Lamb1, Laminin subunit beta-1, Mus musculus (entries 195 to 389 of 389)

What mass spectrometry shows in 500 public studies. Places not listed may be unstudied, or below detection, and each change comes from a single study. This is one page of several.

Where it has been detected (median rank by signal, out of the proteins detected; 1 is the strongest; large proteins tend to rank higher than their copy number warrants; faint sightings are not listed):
- prefrontal cortex	no. 3500 of 6400 (1 study)
- spinal cord stem cell cultures	no. 3100 of 4900 (1 study)
- Paneth cells (Mus musculus with Salmonella enterica)	no. 3100 of 4600 (1 study)
- Paneth cells	no. 3100 of 4600 (1 study)
- retina	no. 3700 of 6800 (2 studies, 3600 to 3900)
- hypothalamus	no. 3700 of 6300 (3 studies, 3200 to 4300)
- colon epithelium (Mus musculus with Citrobacter rodentium)	no. 3800 of 6300 (1 study)
- spleen	no. 4300 of 8100 (5 studies, 2300 to 5800)
- hippocampus	no. 4100 of 6700 (10 studies, middle half 2800 to 4200)
- cerebellum	no. 4100 of 6600 (5 studies, 3100 to 4400)
- pelvis	no. 4200 of 6100 (1 study)
- thalamus	no. 5400 of 8800 (1 study)
- round spermatids	no. 4900 of 7000 (1 study)
- Hepa 1-6 cells	no. 5400 of 7800 (1 study)

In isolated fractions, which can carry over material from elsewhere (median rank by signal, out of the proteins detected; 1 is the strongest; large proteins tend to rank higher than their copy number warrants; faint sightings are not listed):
- Engelbreth-Holm-Swarm sarcoma, extracellular matrix	no. 3 of 1600 (1 study)
- Matrigel, extracellular matrix	no. 2 of 460 (1 study)
- 3T3-J2 fibroblasts, culture medium	no. 11 of 1100 (1 study)
- pancreatic ductal adenocarcinoma cells, integrin adhesion complexes	no. 12 of 420 (1 study)
- MC3T3-E1 osteoblasts, extracellular vesicles	no. 16 of 650 (1 study)
- SCLC cells, extracellular vesicles	no. 32 of 2300 (1 study)
- placenta, extracellular vesicles	no. 28 of 1200 (1 study)
- dermal microvascular endothelial cells, extracellular vesicles	no. 60 of 3300 (1 study)
- brain endothelial cells, culture medium	no. 47 of 2000 (1 study)
- intestinal organoids, mitochondria	no. 62 of 2700 (1 study)
- kidney, decellularized extracellular matrix	no. 14 of 110 (1 study)
- pancreas, soluble fraction	no. 88 of 4000 (1 study)
- brain endothelial cells, extracellular vesicles	no. 120 of 4900 (1 study)
- heart, membranes	no. 120 of 4900 (1 study)
- heart, decellularized extracellular matrix	no. 90 of 2600 (1 study)
- 8661 pancreatic cancer cells, culture medium	no. 110 of 2600 (1 study)
- 9091 pancreatic cancer cells, culture medium	no. 110 of 2700 (1 study)
- pancreatic cancer cells, culture medium	no. 110 of 2800 (1 study)
- triceps brachii muscle, myofibrillar fraction	no. 47 of 460 (1 study)
- gonadal white adipocytes, culture medium	no. 190 of 6900 (1 study)
- lens, cytoskeleton	no. 33 of 200 (1 study)
- adipocytes, extracellular vesicles	no. 110 of 1800 (1 study)
- heart left ventricle, soluble fraction	no. 160 of 3800 (1 study)
- pancreas, extracellular matrix-enriched fraction	no. 91 of 1200 (1 study)
- embryonic fibroblasts, cell surface	no. 66 of 570 (1 study)
- C2C12 cells, extracellular vesicles	no. 68 of 540 (1 study)
- primary myoblasts, cytoplasm	no. 200 of 3800 (1 study)
- fibroblasts, culture medium	no. 150 of 1900 (2 studies, 110 to 200)
- embryonic fibroblasts, membranes	no. 220 of 3700 (1 study)
- blood plasma, extracellular vesicles (Mus musculus with Homo sapiens with Plasmodium vivax)	no. 57 of 250 (1 study)
- urinary bladder, integral membranes	no. 170 of 1800 (1 study)
- lung, integral membranes	no. 180 of 2200 (1 study)
- heart, amyloid fibrils	no. 70 of 310 (1 study)
- mesothelial cells, membranes	no. 340 of 6000 (1 study)
- early differentiated embryonic stem cells, chromatin	no. 300 of 4200 (1 study)
- hepatic stellate cells, membranes	no. 300 of 3900 (1 study)
- prostate organoids, culture medium	no. 85 of 310 (1 study)
- prostate dorsolateral lobe, extracellular matrix	no. 170 of 1200 (1 study)
- reprogrammed hepatocytes, culture medium	no. 210 of 1700 (1 study)
- embryonic stem cells, mitotic chromosomes	no. 280 of 3100 (1 study)
- skeletal muscle, insoluble fraction	no. 230 of 1800 (1 study)
- MC38 cells, culture medium	no. 230 of 1800 (1 study)
- dermal fibroblasts, culture medium	no. 130 of 510 (3 studies, 77 to 280)
- iKras PDAC cells, RNA-bound proteins (OOPS interface)	no. 260 of 2200 (1 study)
- skeletal muscle, integral membranes	no. 200 of 1100 (1 study)
- pancreatic cancer cell lines, culture medium	no. 150 of 650 (1 study)
- stem cells, chromatin	no. 470 of 4600 (1 study)
- lung, insoluble fraction	no. 310 of 2000 (1 study)
- brown adipose tissue, mitochondria	no. 480 of 4300 (1 study)
- small intestinal epithelial cells, membranes	no. 620 of 6400 (1 study)
- triceps brachii muscle, soluble fraction	no. 210 of 720 (1 study)
- spinal cord, insoluble fraction	no. 500 of 3800 (1 study)
- lung, extracellular vesicles	no. 420 of 2600 (1 study)
- lung, nuclear extract	no. 710 of 7400 (1 study)
- brain microvessels, microvascular fragments	no. 850 of 9100 (1 study)
- gastrocnemius muscle, soluble fraction	no. 590 of 4300 (1 study)
- skeletal muscle, myofibrillar fraction	no. 300 of 1100 (1 study)
- skeletal muscle, cytosol	no. 410 of 1500 (1 study)
- astrocytes, culture medium	no. 690 of 3400 (1 study)
- mesothelial cells, cytosol	no. 640 of 2600 (1 study)
- heart, mitochondria	no. 650 of 2500 (2 studies, 420 to 880)
- embryonic stem cells, nucleus	no. 830 of 3600 (2 studies, 680 to 980)
- tail tendon, soluble fraction	no. 730 of 2500 (1 study)
- skeletal muscle, soluble fraction	no. 810 of 3100 (1 study)
- liver, extracellular matrix	no. 780 of 2800 (1 study)
- hepatic stellate cells, cytosol	no. 850 of 3100 (1 study)
- brown adipocytes, mitochondria	no. 940 of 3200 (1 study)
- epiblast stem cells, chromatin	no. 1100 of 4000 (1 study)
- C2C12 cells, cytoplasm	no. 1500 of 6900 (1 study)
- cerebral cortex, synaptoneurosomes	no. 2600 of 8600 (1 study)

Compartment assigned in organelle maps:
- endoplasmic reticulum (UniProt gives secreted and extracellular space)	cortical neurons

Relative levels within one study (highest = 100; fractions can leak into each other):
- metaphase II oocytes 100, 1-cell embryo 95, germinal vesicle oocytes 30, blastocyst 1, down to 2-cell embryo 1
- mesangial cells 100, glomerular endothelial cells 41, podocytes 16
- skeletal muscle 100, spleen 43, kidney 37, cerebellum 28, down to liver 13
- kidney 100, brain 15, liver 14
- MII oocytes 100, late 1-cell embryo 75, late 2-cell embryo 10
- MII oocytes 100, late 1-cell embryo 81, blastocyst 20, late 2-cell embryo 10, down to 8-cell embryo 4
- kidney 100, brain 22, liver 19
- gonadal adipose tissue 100, subcutaneous white adipose tissue 71, heart 57, lung 36, down to bone marrow 2
- sciatic nerve 100, dorsal root ganglion 34, paw skin 17, dorsal spinal cord 2
- fractions of neural stem cells: nucleus 100, whole 38, cytosol 22
- septum 100, cerebellum 63, olfactory bulb 38, striatum 38, down to frontal cortex 32
- fractions of 4T1 cells: motile vesicles 100, small extracellular vesicles 34, 2800 g pellet 20, blebbisomes 15, down to large extracellular vesicles 8

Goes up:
- low-quality vs standard-quality feeder layer, medium at 16 h [conditioned medium of lethally irradiated mouse 3T3-J2 fibroblast feeder cells]: 2.8× (n=3)
- Stab2 knockout vs Stab2 wild type, both on ApoE knockout background [blood plasma of ApoE knockout mice]: 3.5× (n=5)
- Compound 27 Elovl1 inhibitor (5 days) vs vehicle [cytoplasmic fraction of bone marrow cells from INR leukemic mice co-cultured with bone marrow endothelial cells]: 2.1× (n=3)
- Acly shRNA knockdown vs control [mouse C3H10T1/2 cells]: 1.6× (n=3)
- treated vs untreated [distal colon of mice]: 1.6× (n=8)
- CYLD-deficient vs wild-type, day 3 of reprogramming [mouse embryonic fibroblasts and early iPSC colonies during reprogramming with Yamanaka factors]: 2× (n=3)
- CYLD-deficient vs wild-type, day 4 of reprogramming [mouse embryonic fibroblasts and early iPSC colonies during reprogramming with Yamanaka factors]: 2.7× (n=3)
- 48 h of epiblast-like cell induction vs untreated [mouse embryonic stem cells (E14TG2a) differentiated towards epiblast-like cells]: 14× (n=4)
- 72 h of epiblast-like cell induction vs untreated [mouse embryonic stem cells (E14TG2a) differentiated towards epiblast-like cells]: 20× (n=4)
- PD0325901 only (CHIR99021 withdrawn) for 3 days vs 2iL [mouse E14Tg2a embryonic stem cells]: 1.7× (n=3)
- aged (24 months) vs young (2 months) [decellularized extracellular matrix of heart tissue from mice]: 1.5× (n=3)
- Kras G12D induction (doxycycline 24 h) vs uninduced [RNA-crosslinked protein interface fraction (OOPS) of mouse iKras pancreatic ductal adenocarcinoma cells]: 1.9× (n=6)
- Kras G12D induction (doxycycline 24 h) vs uninduced [organic phase (non-RNA-bound) protein fraction (OOPS) of mouse iKras pancreatic ductal adenocarcinoma cells]: 3.2× (n=8)
- Kras G12D induction (doxycycline 24 h) vs uninduced [mouse iKras pancreatic ductal adenocarcinoma cells]: 2.5× (n=2)
- high-fat diet-induced obesity vs chow-fed control [inguinal white adipose tissue of adult male C57BL/6J mice]: 1.6× (n=5)
- unilateral ureteral obstruction vs sham operation [kidney of adult mice]: 2.4× (n=5)
- Pkd1nl/nl vs wild type [extracted fraction of kidneys from mice]: 3.4× (n=4)
- Slc33a1 knockout with empty vector vs Slc33a1 cDNA add-back [Slc33a1 knockout KPK mouse lung cancer cells]: 1.5× (n=3)
- CCl4 vs olive oil control [liver of male C57BL/6 mice]: 2.4× (n=3)
- hepatocyte Tsc1 knockout with RagA GTP vs wild type [livers of adult female mice after 24 h fasting]: 1.5× (n=4)
- HCC recurrence vs no recurrence [distant normal liver tissue of mice with hepatocellular carcinoma]: 4.3× (n=7)
- high-fat diet vs normal chow diet [liver of mice]: 1.6× (n=8)
- Ba-EVs (periodontitis model) vs control EVs [extracellular vesicles from mouse macrophage cultures]: 1.4× (n=3)
- day 21 vs day 7 of osteogenic differentiation [matrix vesicles isolated from extracellular matrix of MC3T3-E1 mouse osteoblast cultures]: 1.3× (n=3)
- Erk1 R84H vs wild-type Erk1, day 1 [NIH3T3 mouse fibroblast stable clones expressing human Erk1]: 1.5× (n=3)
- Erk1 R84S vs wild-type Erk1, day 3 [NIH3T3 mouse fibroblast stable clones expressing human Erk1]: 1.9× (n=3)
- Erk1 R84H vs wild-type Erk1, day 3 [NIH3T3 mouse fibroblast stable clones expressing human Erk1]: 1.9× (n=3)
- postnatal day 15 vs day 10 [oocytes isolated from mouse ovaries]: 4.2× (n=6)
- postnatal day 21 vs day 15 [oocytes isolated from mouse ovaries]: 2.2× (n=6)
- smooth muscle-specific LRP1 knockout vs wild type [superior mesenteric artery of 14-week-old mice]: 4.2× (n=4)

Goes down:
- trametinib plus nintedanib (3 days) vs untreated [secreted proteins in concentrated culture supernatant of mouse 9091 pancreatic cancer cells]: 3.2× (n=3)
- trametinib plus nintedanib (7 days) vs untreated [secreted proteins in concentrated culture supernatant of mouse 9091 pancreatic cancer cells]: 1.8× (n=3)
- day 17 vs day 11 [amniotic fluid of mouse fetuses]: 5× (n=3)
- 1 µM angiotensin II vs control [small extracellular vesicles from mouse brain endothelial cells]: 1.9× (n=3)
- DSS colitis day 80 vs healthy [decellularized extracellular matrix of colon from mice]: 2× (n=5)
- untreated culture for 12 h vs 0 h [cultured early preimplantation embryos of mice]: 1.6× (n=2)
- Lonp1 siRNA knockdown (48 h) vs non-targeting siRNA [immortalized mouse embryonic fibroblasts]: 2.1× (n=3)
- Clpp knockout plus Lonp1 knockdown vs control [immortalized mouse embryonic fibroblasts]: 2.2× (n=3)
- Lonp1 siRNA knockdown vs non-targeting siRNA, both in Clpp knockout cells [immortalized mouse embryonic fibroblasts]: 2.1× (n=3)
- 8 weeks high-fat diet vs 8 weeks regular chow [epididymal visceral white adipose tissue of mice]: 1.6× (n=5)
- 4 weeks high-fat diet then 4 weeks chow vs 8 weeks regular chow [epididymal visceral white adipose tissue of mice]: 2.4× (n=5)
- 48 h vs 0 h [mouse embryonic stem cell-derived gastruloids]: 1.6× (n=3)
- medium from Atg7 knockout adipocytes vs medium from wild type adipocytes, both on high-fat diet [medium conditioned for 24 h by gonadal white adipose tissue adipocytes from high-fat-diet-fed mice]: 3.1× (n=4)
- Ssbp1 knockout vs control [ultrapure mitochondria isolated from hearts of 17-week-old mice]: 2.3× (n=5)
- cardiac-specific Cox10 knockout vs wild type [heart of young mice]: 1.3× (n=5)
- wild-type Citrobacter rodentium infection vs uninfected [intestinal epithelial cells isolated from the colon of mice]: 1.6× (n=2)
- Coxiella burnetii infection vs uninfected [extracellular vesicles from J774 mouse macrophage cultures]: 1.7×
- Foxn1 overexpression vs GFP control, both in normoxia [cultured mouse keratinocytes co-cultured with dermal fibroblasts]: 1.6×
- 4 weeks vs 1 week of age [kidney of C57BL/6J mice]: 4.4× (n=10)
- ethanol vs untreated, in Bbs4 knockout cells [mouse kidney medullary (KM) cells]: 1.7× (n=3)
- late 2-cell embryos vs late 1-cell embryos [late 2-cell embryos of B6D2F1 mice vs late 1-cell embryos of B6D2F1 mice]: 7.3× (n=2)
- late 2-cell embryo vs late 1-cell embryo [mouse oocytes and preimplantation embryos]: 8.2× (n=3)
- postnatal day 1 vs embryonic day 15.5, wild type [whole lenses of postnatal day 1 C57BL/6J mice vs whole lenses of embryonic day 15.5 C57BL/6J mice]: 1.5× (n=3)
- NPLC0393 vs no NPLC0393, both with CCl4 [liver of male C57BL/6 mice]: 1.3× (n=3)
- 4 weeks vs 1 week of age [liver of C57BL/6J mice]: 4.6× (n=10)
- 4F mini-oocytes (day 21) vs in vivo fully grown oocytes [oocyte-like cells (mini-oocytes) induced in culture from mouse embryonic stem cells vs fully grown oocytes collected from ovaries of mice]: 16× (n=3)
- 8F mini-oocytes (day 21) vs in vivo fully grown oocytes [oocyte-like cells (mini-oocytes) induced in culture from mouse embryonic stem cells vs fully grown oocytes collected from ovaries of mice]: 9.4× (n=3)
- old vs young [FACS-sorted muscle stem cells (satellite cells) from hindlimb muscle of mice]: 2.4× (n=8)
- geriatric vs young [FACS-sorted muscle stem cells (satellite cells) from hindlimb muscle of mice]: 3.2× (n=5)
- E15.5 vs E14 [neocortex lysate of CD-1 mice]: 1.9× (n=3)
- BB94 vs DMSO [conditioned medium of cultured pancreatic cancer cells derived from KPCP mouse tumors]: 2.2× (n=3)
- 14-week-old vs 4-week-old females [paw skin (dermis and epidermis) of C57BL/6J mice]: 1.6× (n=4)
- 24 h 2D culture of primary hepatocytes vs whole liver [primary hepatocytes isolated from liver of adult male C57BL/6NTac mice and 2D-cultured vs liver of adult male C57BL/6NTac mice]: quantified only in Liver (n=8)
- homozygous R349P desmin knock-in vs wild type, type I fibers [laser-microdissected type I fibers of soleus and tibialis anterior muscle from mice]: 5.2× (n=3)
- homozygous R349P desmin knock-in vs wild type, type IIa fibers [laser-microdissected type IIa fibers of soleus and tibialis anterior muscle from mice]: 4.1× (n=3)
- imiquimod with vehicle gel vs vehicle gel only [back skin of adult mice]: 1.6× (n=6)
- 4 weeks vs 1 week of age [spleen of C57BL/6J mice]: 1.6× (n=10)
- cold (5 °C) vs thermoneutral (30 °C), 3 weeks [subcutaneous white adipose tissue of male C57BL/6J mice]: 1.6× (n=5)

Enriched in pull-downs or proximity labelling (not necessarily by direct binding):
- photosensitizer compound 2 vs control compound [cerebellum homogenates of 5-week-old mice]: 29× (n=3)
- light irradiation (100 mA) vs no light [biotin-labeled proteins enriched from mouse cerebellum after in vivo photo-proximity labeling with GRID2 nanobody Nb381-DBF and labeling reagent 3 (Hyd-PEG4-dBt)]: 2.1× (n=2)
- TurboID pull-down vs general negative control [TurboID streptavidin pull-downs from mouse embryonic fibroblast cells]: 7.1× (n=5)
- EGFP-Fis1 pull-down vs EGFP-OMP25 pull-down [anti-GFP pull-downs from mouse fibroblasts expressing EGFP-tagged bait]: quantified only in Fis1 bait (n=3)
- PROX1 pull-down vs IgG control [chromatin immunoprecipitates from formaldehyde-crosslinked liver of C57BL/6N mice]: quantified only in PROX1 (n=4)

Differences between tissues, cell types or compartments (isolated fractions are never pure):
- MoVes vs small EVs [extracellular vesicles from mouse 4T1 breast cancer cells]: 3.2× higher (n=3)
- MoVes vs large EVs [extracellular vesicles from mouse 4T1 breast cancer cells]: 11× higher (n=3)
- brain capillary fraction vs whole brain lysate [Mus musculus]: 28× higher (n=4)
- cerebellum vs frontal cortex [Mus musculus]: 1.9× higher (n=8)
- dorsal spinal cord vs dorsal root ganglia [Mus musculus]: 14× lower (n=6)
- BFP-positive vs reporter-negative cells [FACS-sorted cells from mouse embryonic stem cell-derived gastruloids]: 1.7× lower (n=3)
- RFP-positive vs reporter-negative cells [FACS-sorted cells from mouse embryonic stem cell-derived gastruloids]: 1.8× higher (n=3)
- heart vs skeletal muscle [Mus musculus]: 3.5× lower (n=4)
- kidney vs brain [Mus musculus]: 6.8× higher (n=2)
- kidney vs brain [Mus musculus]: 4.4× higher (n=2)
- kidney vs liver, ZT4 [Mus musculus nuclear extract]: 9.1× higher (n=3)
- kidney vs liver, ZT7 [Mus musculus nuclear extract]: 14× higher (n=3)
- kidney vs liver, ZT10 [Mus musculus nuclear extract]: 4.9× higher (n=3)
- left atrium vs left ventricle [heart tissue of mice]: 1.6× lower (n=3)
- liver vs kidney [Mus musculus]: 3.4× lower (n=4)
- lung vs liver, ZT7 [Mus musculus nuclear extract]: 25× higher (n=3)
- lung vs liver, ZT10 [Mus musculus nuclear extract]: 56× higher (n=3)
- mesangial cells vs endothelial cells [Mus musculus]: 2.5× higher (n=5)
- nucleus vs whole cell input [mouse neural stem cells]: 2.6× higher (n=4)
- nucleus vs cytosol [mouse neural stem cells]: 4.5× higher (n=4)
- podocytes vs endothelial cells [Mus musculus]: 2.4× lower (n=5)
- epithelial cell-enriched fraction vs whole jejunum tissue [Mus musculus]: 2× lower (n=9)

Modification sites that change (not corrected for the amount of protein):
- S1666 phosphorylation (P02469): dexamethasone vs untreated, both insulin-stimulated [mouse 3T3-L1 adipocytes differentiated in culture]: 3.8× lower (n=4)
- S1666 phosphorylation (P02469): 450 mOsm/l medium vs 350 mOsm/l control, both at 37 °C [quiescent primary lung fibroblasts from mice, grown to confluence in culture]: 1.3× higher (n=2)
- Y1671 phosphorylation (P02469): dexamethasone vs untreated, both insulin-stimulated [mouse 3T3-L1 adipocytes differentiated in culture]: 4.1× lower (n=4)